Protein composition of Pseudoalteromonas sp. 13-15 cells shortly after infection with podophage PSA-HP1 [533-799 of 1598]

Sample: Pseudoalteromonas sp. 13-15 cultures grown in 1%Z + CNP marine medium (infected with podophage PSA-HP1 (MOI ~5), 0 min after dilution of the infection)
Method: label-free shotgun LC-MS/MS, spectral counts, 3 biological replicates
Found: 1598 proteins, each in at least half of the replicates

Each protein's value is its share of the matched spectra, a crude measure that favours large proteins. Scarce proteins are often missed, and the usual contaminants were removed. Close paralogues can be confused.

533. ATS72_06575, phage shock protein PspA; 0.037%
534. ATS72_06505, UMP kinase; 0.037%
535. ATS72_13615, hypothetical protein; 0.036%
536. ATS72_04580, ribosomal large subunit pseudouridine synthase B; 0.036%
537. ATS72_00405, chemotaxis response regulator protein-glutamate methylesterase; 0.036%
538. ATS72_14100, BON domain-containing protein; 0.036%
539. ATS72_07585, hypothetical protein; 0.036%
540. ATS72_09460, prepilin-type N-terminal cleavage/methylation domain-containing protein; 0.036%
541. ATS72_18785, coniferyl aldehyde dehydrogenase; 0.036%
542. ATS72_16225, septum site-determining protein MinD; 0.036%
543. ATS72_16950, hypothetical protein; 0.036%
544. ATS72_17245, hypothetical protein; 0.036%
545. ATS72_03230, tail-specific protease; 0.036%
546. ATS72_13745, peptidase; 0.036%
547. ATS72_10020; 0.036%
548. ATS72_06455, acyl-[acyl-carrier-protein]--UDP-N- acetylglucosamine O-acyltransferase; 0.035%
549. ATS72_09115, twitching motility protein PilT; 0.035%
550. ATS72_12895, orotate phosphoribosyltransferase; 0.035%
551. ATS72_16935, purine-nucleoside phosphorylase; 0.035%
552. ATS72_04270, sodium-independent anion transporter; 0.035%
553. ATS72_08585, acriflavine resistance protein B; 0.035%
554. ATS72_01025, lipoyl synthase; 0.035%
555. ATS72_09505, sensor histidine kinase; 0.035%
556. ATS72_06420, lipid-A-disaccharide synthase; 0.035%
557. ATS72_04965, beta-glucosidase; 0.035%
558. ATS72_09635, bifunctional phosphoribosylaminoimidazolecarboxamide formyltransferase/IMP cyclohydrolase; 0.035%
559. ATS72_09165, protein acetyltransferase; 0.035%
560. ATS72_11235, hypothetical protein; 0.035%
561. ATS72_12115, NAD(P)(+) transhydrogenase; 0.035%
562. ATS72_05420, transcription-repair coupling factor; 0.034%
563. ATS72_14830, aminopeptidase PepB; 0.034%
564. ATS72_16745, hypothetical protein; 0.034%
565. ATS72_08230, chemotaxis protein; 0.034%
566. ATS72_05095, TonB-dependent receptor; 0.034%
567. ATS72_08690, tyrosine--tRNA ligase; 0.034%
568. HP1_6frm_26747:27406_rev; 0.034%
569. ATS72_00960, 30S ribosomal protein S15; 0.034%
570. gi|113576, Contaminant_ALBU_HUMAN SERUM ALBUMIN PRECURSOR. (sp; 0.034%, seen in 2 of 3
571. ATS72_13010, DNA polymerase I; 0.034%
572. ATS72_15735, RNA helicase; 0.034%
573. ATS72_03735, ABC-F family ATPase; 0.034%
574. ATS72_16055, phage tail protein; 0.034%
575. ATS72_02300, adenylate kinase; 0.034%
576. ATS72_00670, aromatic amino acid aminotransferase; 0.033%
577. ATS72_01365, cell division protein ZipA; 0.033%
578. ATS72_12765, hypothetical protein; 0.033%
579. ATS72_04570, lipase; 0.033%
580. ATS72_00745, hypothetical protein; 0.033%
581. ATS72_01875, hypothetical protein; 0.033%
582. ATS72_14020, outer membrane lipid asymmetry maintenance protein MlaD; 0.033%
583. ATS72_13650, hypothetical protein; 0.032%
584. ATS72_15350, protein PelC; 0.032%
585. ATS72_11880, ribosome biogenesis GTPase YlqF; 0.032%
586. ATS72_14515, chemotaxis protein; 0.032%
587. ATS72_02400, hypothetical protein; 0.032%
588. ATS72_02995, phosphatidylserine synthase; 0.032%
589. ATS72_15805, hypothetical protein; 0.032%
590. ATS72_03260, hypothetical protein; 0.032%
591. ATS72_04500, peptidase S9; 0.032%
592. ATS72_11130, cellulose-binding protein; 0.032%
593. ATS72_07480, methionine synthase; 0.032%
594. ATS72_18610, multidrug transporter; 0.032%
595. ATS72_03240, aminopeptidase N; 0.032%
596. ATS72_06745, aspartate-semialdehyde dehydrogenase; 0.031%
597. ATS72_11165, hypothetical protein; 0.031%
598. ATS72_11490, chromosomal replication initiation protein DnaA; 0.031%
599. ATS72_13000, cytochrome c5 family protein; 0.031%
600. ATS72_09645, phosphoribosylamine--glycine ligase; 0.031%
601. ATS72_00890, aminobenzoyl-glutamate transporter; 0.031%
602. ATS72_08450, valine--tRNA ligase; 0.031%
603. ATS72_04080, cyclic nucleotide-binding protein; 0.031%
604. ATS72_12750, general secretion pathway protein GspN; 0.031%
605. ATS72_04105, GntR family transcriptional regulator; 0.031%
606. ATS72_14245, cell division protein FtsZ; 0.03%
607. ATS72_13365, glutathione-disulfide reductase; 0.03%
608. ATS72_13370, oligopeptidase A; 0.03%
609. ATS72_00480, 30S ribosomal protein S20; 0.03%
610. ATS72_01155, tRNA (N6-isopentenyl adenosine(37)-C2)-methylthiotransferase MiaB; 0.03%
611. ATS72_07110, endoglucanase; 0.03%
612. ATS72_16565, S9 family peptidase; 0.03%
613. ATS72_12745, general secretion pathway protein GspM; 0.03%
614. ATS72_16260, hypothetical protein; 0.03%
615. ATS72_09995, sodium:proton exchanger; 0.03%
616. ATS72_08225, S9 family peptidase; 0.03%
617. ATS72_05330, nucleoid-associated protein YejK; 0.03%
618. ATS72_02590, citrate synthase/methylcitrate synthase; 0.03%
619. ATS72_08125, GGDEF domain-containing protein; 0.03%
620. ATS72_10005, adenylosuccinate synthase; 0.03%
621. ATS72_07995, hypothetical protein; 0.03%
622. ATS72_03455, alpha-ketoacid dehydrogenase subunit beta; 0.03%
623. ATS72_00225, hypothetical protein; 0.03%
624. ATS72_12415, acyltransferase; 0.03%
625. ATS72_14810, polynucleotide adenylyltransferase PcnB; 0.03%
626. ATS72_04330, ABC transporter permease; 0.029%
627. ATS72_05895, hypothetical protein; 0.029%
628. ATS72_11435, chromosome partitioning protein ParB; 0.029%
629. ATS72_08730, hypothetical protein; 0.029%
630. ATS72_01995, glucose-6-phosphate isomerase; 0.029%
631. ATS72_11410, F0F1 ATP synthase subunit delta; 0.029%
632. ATS72_02610, hypothetical protein; 0.029%
633. ATS72_12930, 9-hexadecenoic acid cis-trans isomerase; 0.029%
634. ATS72_04335, lipoprotein ABC transporter ATP-binding protein LolD; 0.029%
635. ATS72_13620, hypothetical protein; 0.029%
636. ATS72_02010, multidrug transporter; 0.029%
637. ATS72_14770, fructose-1,6-bisphosphate aldolase; 0.029%
638. ATS72_00545, prepilin-type N-terminal cleavage/methylation domain-containing protein; 0.029%
639. ATS72_09375, 50S ribosomal protein L27; 0.029%
640. ATS72_10285, aspartate aminotransferase family protein; 0.029%
641. ATS72_13485, LPS O-antigen length regulator; 0.029%
642. ATS72_08150, 3,4-dihydroxy-2-butanone-4-phosphate synthase; 0.029%
643. ATS72_15875, glycogen synthase; 0.028%
644. ATS72_06010, phosphoribosylformylglycinamidine cyclo-ligase; 0.028%
645. ATS72_02615, hypothetical protein; 0.028%
646. ATS72_09160, SIMPL domain-containing protein; 0.028%
647. ATS72_00090, flagellar biosynthesis protein FlgP; 0.028%
648. ATS72_03405, glutamine--tRNA ligase; 0.028%
649. ATS72_07625, aspartate carbamoyltransferase; 0.028%
650. ATS72_04295, 50S ribosomal protein L35; 0.028%
651. ATS72_02055, two-component system sensor histidine kinase/response regulator; 0.028%
652. ATS72_16510, chromosome partitioning protein ParA; 0.028%
653. ATS72_13025, YihA family ribosome biogenesis GTP-binding protein; 0.028%
654. ATS72_02415, nucleotide exchange factor GrpE; 0.028%
655. ATS72_01330, arginine decarboxylase; 0.028%
656. ATS72_14365, 23S rRNA (guanosine(2251)-2'-O)-methyltransferase; 0.028%
657. ATS72_10455, GNAT family N-acetyltransferase; 0.028%
658. ATS72_17990, GGDEF domain-containing protein; 0.027%
659. ATS72_00585, chemotaxis protein; 0.027%
660. ATS72_12955, dihydroxy-acid dehydratase; 0.027%
661. ATS72_18700, hypothetical protein; 0.027%
662. ATS72_06190, histone family protein nucleoid-structuring protein H-NS; 0.027%
663. ATS72_10065, protein-disulfide reductase DsbD; 0.027%
664. ATS72_04515, alpha-amylase; 0.027%
665. ATS72_14775, DNA-binding response regulator; 0.027%
666. ATS72_02495, efflux transporter periplasmic adaptor subunit; 0.027%
667. ATS72_08745, alanine--tRNA ligase; 0.027%
668. ATS72_16960, catalase/peroxidase HPI; 0.027%
669. ATS72_06570, phage shock protein B; 0.027%
670. ATS72_15445, metal ABC transporter ATP-binding protein; 0.027%
671. ATS72_00430, chemotaxis protein CheW; 0.027%
672. ATS72_00765, IMP dehydrogenase; 0.027%
673. ATS72_12540, efflux transporter periplasmic adaptor subunit; 0.026%
674. ATS72_09945, nucleoprotein/polynucleotide-associated enzyme; 0.026%
675. ATS72_09195, acyltransferase; 0.026%
676. ATS72_06530, 2,3,4,5-tetrahydropyridine-2,6-dicarboxylate N-succinyltransferase; 0.026%
677. ATS72_13415, Fe-S protein assembly chaperone HscA; 0.026%
678. ATS72_17935, glycosyl hydrolase family 16; 0.026%
679. ATS72_14055, hypothetical protein; 0.026%
680. ATS72_04445, metal ABC transporter permease; 0.026%
681. ATS72_03525, electron transfer flavoprotein subunit beta; 0.026%
682. ATS72_10180, deoxyribose-phosphate aldolase; 0.026%
683. ATS72_09530, preprotein translocase subunit SecB; 0.026%
684. ATS72_08655, two-component sensor histidine kinase; 0.026%
685. ATS72_14695, hypothetical protein; 0.026%
686. ATS72_01705, two-component sensor histidine kinase; 0.026%
687. ATS72_03225, RNA chaperone ProQ; 0.026%
688. ATS72_15015, DEAD/DEAH box helicase; 0.026%
689. ATS72_18725, hypothetical protein; 0.026%
690. ATS72_16290, GGDEF domain-containing protein; 0.026%
691. ATS72_17850, carbon starvation protein CstA; 0.026%
692. ATS72_13130, glycosyltransferase; 0.026%
693. ATS72_05000; 0.026%
694. ATS72_17545, ligand-gated channel protein; 0.026%
695. ATS72_16610, glyoxalase; 0.026%
696. ATS72_02155, hypothetical protein; 0.026%
697. ATS72_17455, hypothetical protein; 0.025%
698. ATS72_05760, hypothetical protein; 0.025%
699. ATS72_12330, peptidase M14; 0.025%
700. ATS72_12440, ABC transporter ATP-binding protein; 0.025%
701. ATS72_00495, isoleucine--tRNA ligase; 0.025%
702. ATS72_06425, cytochrome d terminal oxidase subunit 1; 0.025%
703. ATS72_10655, glycerol-3-phosphate 1-O-acyltransferase; 0.025%
704. ATS72_05770, hypothetical protein; 0.025%
705. ATS72_14315, hybrid sensor histidine kinase/response regulator; 0.025%
706. ATS72_05405, PilZ domain-containing protein; 0.025%
707. ATS72_06690, histidine kinase; 0.025%
708. ATS72_12265, SCO family protein; 0.025%
709. ATS72_04160, bifunctional 3-demethylubiquinone 3-O-methyltransferase/2-octaprenyl-6-hydroxy phenol methylase; 0.025%
710. ATS72_04660, adenine DNA methylase; 0.025%
711. ATS72_16090, peptidase M61; 0.025%
712. ATS72_04085, multidrug transporter AcrB; 0.025%
713. ATS72_10280, arginine N-succinyltransferase; 0.025%
714. ATS72_05995, hypothetical protein; 0.025%
715. ATS72_03360, succinate dehydrogenase, cytochrome b556 subunit; 0.025%
716. ATS72_00610, signal recognition particle protein; 0.024%
717. ATS72_03520, electron transfer flavoprotein-ubiquinone oxidoreductase; 0.024%
718. ATS72_17225, hypothetical protein; 0.024%
719. ATS72_07565, trans-2-enoyl-CoA reductase; 0.024%
720. ATS72_17435, type IV pilus biogenesis/stability protein PilW; 0.024%
721. ATS72_06930, cell envelope protein SmpA; 0.024%
722. ATS72_14650, adhesin; 0.024%
723. ATS72_15260, RNA polymerase sigma factor RpoS; 0.024%
724. ATS72_09690, hypothetical protein; 0.024%
725. ATS72_17115, two-component system response regulator; 0.024%
726. ATS72_13545, UDP-N-acetylglucosamine 2-epimerase (non-hydrolyzing); 0.023%
727. ATS72_01055, penicillin-binding protein 2; 0.023%
728. ATS72_03500, proline--tRNA ligase; 0.023%
729. ATS72_09265, LPS biosynthesis protein; 0.023%
730. ATS72_17680, rhomboid family intramembrane serine protease; 0.023%
731. ATS72_12730, type II secretion system protein GspJ; 0.023%
732. ATS72_13095, urocanate hydratase; 0.023%
733. ATS72_13340, ribonuclease E/G; 0.023%
734. ATS72_01040, D-alanyl-D-alanine carboxypeptidase; 0.023%
735. ATS72_13040, hypothetical protein; 0.023%
736. ATS72_01855, excinuclease ABC subunit B; 0.023%
737. ATS72_01930, hypothetical protein; 0.023%
738. ATS72_18495, leucyl aminopeptidase; 0.023%
739. ATS72_13295, single-stranded DNA-binding protein; 0.022%
740. ATS72_04870, ATP-binding protein; 0.022%
741. ATS72_09330, 50S ribosomal protein L33; 0.022%
742. ATS72_07630, aspartate aminotransferase family protein; 0.022%
743. ATS72_11940, Sec-independent protein translocase TatA; 0.022%
744. ATS72_02315, GGDEF domain-containing protein; 0.022%
745. ATS72_06540, 4a-hydroxytetrahydrobiopterin dehydratase; 0.022%
746. ATS72_04560, dicarboxylate/amino acid:cation symporter; 0.022%
747. ATS72_17560, response regulator; 0.022%
748. ATS72_11515, glycine--tRNA ligase subunit beta; 0.022%
749. ATS72_14595, hypothetical protein; 0.022%
750. ATS72_06480, RIP metalloprotease RseP; 0.022%
751. ATS72_02930, DUF445 domain-containing protein; 0.022%
752. ATS72_02110, transcriptional regulator CysB; 0.022%
753. ATS72_03595, zinc metalloprotease HtpX; 0.022%
754. ATS72_11485, 50S ribosomal protein L34; 0.022%
755. ATS72_07060, cytochrome c biogenesis protein CcmE; 0.022%
756. ATS72_15745, hypothetical protein; 0.022%
757. ATS72_15290, acetyl-coenzyme A synthetase; 0.022%
758. ATS72_13560, lipid carrier--UDP-N-acetylgalactosaminyltransferase; 0.022%
759. ATS72_11705, hypothetical protein; 0.022%
760. ATS72_17715, hypothetical protein; 0.022%
761. ATS72_11535, acetyl-CoA C-acyltransferase FadA; 0.022%
762. ATS72_09035, DNA topoisomerase IV subunit B; 0.022%
763. ATS72_11585, Trk system potassium transport protein TrkA; 0.022%
764. ATS72_00695, hypothetical protein; 0.022%
765. ATS72_10890, hydroxymethylbilane synthase; 0.022%
766. ATS72_07555, NADH:ubiquinone reductase (Na(+)-transporting) subunit B; 0.021%
767. HP1_6frm_36116:36625_rev; 0.021%
768. ATS72_13165, 50S ribosomal protein L31; 0.021%
769. ATS72_03865, peptidase; 0.021%
770. ATS72_13635, phosphomannomutase; 0.021%
771. ATS72_13360, mechanosensitive ion channel protein MscS; 0.021%
772. ATS72_10545, aconitate hydratase; 0.021%
773. ATS72_09310, manganese-dependent inorganic pyrophosphatase; 0.021%
774. ATS72_14820, RNA polymerase-binding protein DksA; 0.021%
775. ATS72_12985, hypothetical protein; 0.021%
776. ATS72_03550, ABC transporter ATP-binding protein; 0.021%
777. ATS72_07850, glutamate decarboxylase; 0.021%
778. ATS72_15150, ribose 5-phosphate isomerase A; 0.021%
779. ATS72_11600, peptide deformylase; 0.021%
780. ATS72_07345, DNA repair protein; 0.02%
781. ATS72_06680, peptidylprolyl isomerase; 0.02%
782. HP1_6frm_32640:33599_rev; 0.02%
783. ATS72_05045, hypothetical protein; 0.02%
784. HP1_6frm_11502:12299_fwd; 0.02%, seen in 2 of 3
785. ATS72_07355, DUF1449 domain-containing protein; 0.02%
786. ATS72_01345, peptidase; 0.02%
787. ATS72_13210, pilus assembly protein PilP; 0.02%
788. ATS72_12770, cytochrome c oxidase accessory protein CcoG; 0.02%
789. ATS72_04205, peptidylprolyl isomerase; 0.02%
790. ATS72_11150, hypothetical protein; 0.02%
791. ATS72_18790, protein prenylyltransferase domain-containing protein; 0.02%
792. ATS72_05515, chemotaxis protein; 0.02%
793. ATS72_11690, spermidine synthase; 0.02%
794. ATS72_16010, FAD-dependent oxidoreductase; 0.02%
795. ATS72_04340, ABC transporter permease; 0.02%
796. ATS72_16790, exonuclease SbcD; 0.02%
797. ATS72_10515, nitrogen regulation protein NR(I); 0.02%
798. ATS72_06790, phosphoglucosamine mutase; 0.02%
799. ATS72_02870, TonB-dependent receptor; 0.02%